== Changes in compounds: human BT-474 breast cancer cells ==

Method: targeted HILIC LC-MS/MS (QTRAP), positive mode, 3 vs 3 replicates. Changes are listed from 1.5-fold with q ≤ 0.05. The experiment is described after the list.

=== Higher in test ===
compound	factor	same_direction_in
Lysine	8.5-fold	3/3
Choline	6.4-fold	3/3
Valine	5-fold	3/3
Leucine	3-fold	3/3
Tryptophan	3-fold	3/3
Citrulline	2.6-fold	3/3
Histidine	2.6-fold	3/3
Isoleucine	2.5-fold	3/3
Folic acid	2.5-fold	3/3
Threonine	2.4-fold	3/3
Tyrosine	2-fold	3/3
Glutamine	1.8-fold	3/3
Serine	1.7-fold	3/3
Methionine	1.6-fold	3/3

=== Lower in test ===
compound	factor	same_direction_in
Urea	4.3-fold	3/3
Cysteine	3.9-fold	3/3
Pantothenic acid	2.8-fold	3/3
Proline	1.7-fold	3/3
Biotin	1.6-fold	3/3

What differed: 20 mM dimethylmalonate vs untreated. BT-474 human breast cancer cells were exposed to 20 mM dimethylmalonate or vehicle for 24 hours, and intracellular metabolites were profiled with a targeted positive-mode panel. The ester is hydrolysed in cells to malonate, a succinate dehydrogenase inhibitor, and at this high dose respiration and growth are likely to be affected.

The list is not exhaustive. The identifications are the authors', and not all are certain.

Many amino acids accumulate, led by lysine, valine, leucine, tryptophan and histidine, and choline rises about six-fold. Urea, cysteine and pantothenic acid fall. The broad rise in essential amino acids may partly reflect reduced protein synthesis or growth rather than a targeted metabolic effect.